Title: PE 17:0_18:1

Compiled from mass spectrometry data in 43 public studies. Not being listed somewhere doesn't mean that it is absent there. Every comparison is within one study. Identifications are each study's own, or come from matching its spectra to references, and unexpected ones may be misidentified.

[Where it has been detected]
- liver (Mus musculus); 4 studies
- MIA PaCa-2 cells (Homo sapiens); 3 studies
- blood plasma (Mus musculus); 3 studies
- A549 cells (Homo sapiens); 2 studies
- left ventricle (Homo sapiens); 2 studies
- ear skin (Mus musculus); 2 studies
- bone marrow-derived macrophages (Mus musculus); 2 studies
- basal ganglia (Mus musculus); 2 studies
- cerebellum (Mus musculus); 2 studies
- cerebral cortex (Mus musculus); 2 studies
- hippocampus (Mus musculus); 2 studies
- hypothalamus (Mus musculus); 2 studies
- medulla (Mus musculus); 2 studies
- midbrain (Mus musculus); 2 studies
- olfactory bulb (Mus musculus); 2 studies
- pons (Mus musculus); 2 studies
- thalamus (Mus musculus); 2 studies
- right ventricle (Ovis aries); 2 studies
- skeletal muscle (Danio rerio); 1 study
- head (Drosophila melanogaster); 1 study
- whole body (Haemonchus contortus); 1 study
- HEK293 cells (Homo sapiens); 1 study
- tongue (Homo sapiens); 1 study
- subcutaneous adipose tissue (Homo sapiens); 1 study
- visceral adipose tissue (Homo sapiens); 1 study
- stool (Homo sapiens); 1 study
- A549 cells (Homo sapiens with Rickettsia parkeri); 1 study
- blood plasma (Homo sapiens); 1 study
- U2OS cells (Homo sapiens); 1 study
- MCF-7 cells (Homo sapiens); 1 study
- T-47D cells (Homo sapiens); 1 study
- PANC-1 cells (Homo sapiens); 1 study
- Hep3B cells (Homo sapiens); 1 study
- RCC4 cells (Homo sapiens); 1 study
- HT-1080 cells (Homo sapiens); 1 study
- adrenal gland (Mus musculus); 1 study
- brown adipose tissue (Mus musculus); 1 study
- small intestine (Mus musculus); 1 study
- heart (Mus musculus); 1 study
- lung airways (Mus musculus); 1 study
- adipose tissue (Mus musculus); 1 study
- heart ventricle (Mus musculus); 1 study
- liver tumor (Mus musculus); 1 study
- CD8+ T cells (Mus musculus); 1 study
- brain (Mus musculus); 1 study
- spleen (Myotis lucifugus); 1 study
- spleen (Myotis lucifugus with Pseudogymnoascus destructans); 1 study
- white adipose tissue (Myotis lucifugus); 1 study
- brown adipose tissue (Rattus norvegicus); 1 study

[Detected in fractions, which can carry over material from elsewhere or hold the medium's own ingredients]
- SK-MEL-28 cells, extracellular vesicles (Homo sapiens); 1 study
- heart, mitochondria (Mus musculus); 1 study
- kidney cortex, mitochondria (Rattus norvegicus); 1 study

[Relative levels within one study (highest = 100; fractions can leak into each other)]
- Mus musculus: pons 100, medulla 98, thalamus 88, cerebellum 72, down to olfactory bulb 36

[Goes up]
- bone marrow-derived macrophages from male C57BL/6J mice | TLR2 ligand (48 h) vs untreated | 3.2× (n=4)
- bone marrow-derived macrophages from male C57BL/6J mice | TLR3 ligand (48 h) vs untreated | 1.6× (n=4)
- bone marrow-derived macrophages from male C57BL/6J mice | TLR4 ligand (48 h) vs untreated | 2.4× (n=4)
- bone marrow-derived macrophages from male C57BL/6J mice | TLR7 ligand (48 h) vs untreated | 3.1× (n=4); this study has 4 more such comparisons
- bone marrow-derived macrophages differentiated in culture from C57BL/6J mice | TLR2 ligand (24 h) vs untreated | 1.7× (n=4)
- bone marrow-derived macrophages differentiated in culture from C57BL/6J mice | TLR7 ligand (24 h) vs untreated | 1.9× (n=4)
- bone marrow-derived macrophages differentiated in culture from C57BL/6J mice | TLR9 ligand (24 h) vs untreated | 2× (n=4)
- bone marrow-derived macrophages differentiated in culture from C57BL/6J mice | TLR2 ligand (48 h) vs untreated | 2.7× (n=4); this study has 3 more such comparisons
- bone marrow-derived macrophages from C57BL/6J mice | TLR2 ligand (48 h) vs untreated, wild type | 2.4× (n=4)
- bone marrow-derived macrophages from C57BL/6J mice | TLR4 ligand (48 h) vs untreated, wild type | 2.2× (n=4)
- bone marrow-derived macrophages from C57BL/6J mice | TLR2 ligand (48 h) vs untreated, TRIF knockout | 2.1× (n=4)
- bone marrow-derived macrophages from C57BL/6J mice | TLR3 ligand (48 h) vs untreated, TRIF knockout | 2.2× (n=4)
- bone marrow-derived macrophages from C57BL/6J mice | TLR4 ligand (48 h) vs untreated, TRIF knockout | 1.9× (n=3)
- bone marrow-derived macrophages from C57BL/6J mice | TLR2 ligand (48 h) vs untreated | 2.4× (n=4)
- bone marrow-derived macrophages from C57BL/6J mice | TLR4 ligand (48 h) vs untreated | 2.4× (n=4)
- bone marrow-derived macrophages from C57BL/6J mice | TLR7 ligand (48 h) vs untreated | 2× (n=4)
- bone marrow-derived macrophages from C57BL/6J mice | TLR9 ligand (48 h) vs untreated | 2.3× (n=4)
- bone marrow-derived macrophages from C57BL/6J mice | TLR4 ligand (48 h) vs untreated, in MyD88 knockout | 1.9× (n=4)
- bone marrow-derived macrophages from C57BL/6J mice, wild-type | TLR4 ligand vs untreated | 1.9× (n=4)
- bone marrow-derived macrophages from C57BL/6J mice, wild-type | TLR4 ligand plus interferon-gamma vs untreated | 2.3× (n=4)
- bone marrow-derived macrophages from C57BL/6J mice, IFNAR knockout | interferon-gamma vs untreated, in IFNAR knockout cells | 2.1× (n=4)
- bone marrow-derived macrophages from C57BL/6J mice, IFNAR knockout | TLR4 ligand vs untreated, in IFNAR knockout cells | 2.4× (n=4)
- bone marrow-derived macrophages from C57BL/6J mice, IFNAR knockout | TLR4 ligand plus interferon-gamma vs untreated, in IFNAR knockout cells | 2.7× (n=4)
- bone marrow-derived macrophages from mice | LPS plus IFNγ vs untreated | 3.4× (n=4)
- activated OT-I CD8+ T cells from mice expanded in culture | phosphoethanolamine (1 day) vs control medium | 2.8× (n=5)
- activated OT-I CD8+ T cells from mice expanded in culture | phosphoethanolamine (3 days) vs control medium | 2.5× (n=5)
- activated OT-I CD8+ T cells from mice expanded in culture | phosphoethanolamine (5 days) vs control medium | 2.3× (n=5)
- ventricles of 26-week-old female mice | dilated cardiomyopathy vs non-transgenic, both on standard chow | 2× (n=8)
- ventricles of 26-week-old male mice | dilated cardiomyopathy vs non-transgenic, both on standard chow | 2.1× (n=7)
- liver of female fat-1 transgenic mice fed a high-fat diet | ethanol binge (5 g/kg, 9 h) vs saline, fat-1 mice on a high-fat diet | 1.7× (n=7)
- human T-47D breast cancer cells | palbociclib (200 nM, 7 days) vs DMSO | 1.7× (n=4)

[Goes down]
- blood plasma of 26-week-old male mice | alkylglycerol diet vs standard chow, in dilated cardiomyopathy | 2.3× (n=8)
- ear skin of mice at 10 weeks of age | Spade vs wild type at 10 weeks | 2.1× (n=3)
- human MCF-7 breast cancer cells | giredestrant (14 days) vs DMSO | 1.7× (n=4)
- human MCF-7 breast cancer cells | giredestrant plus palbociclib (7 days) vs DMSO | 1.8× (n=4)
- primary human subcutaneous white preadipocytes expanded in culture and differentiated into adipocytes | 3 days after induction of differentiation vs preadipocytes | 2.1× (n=3)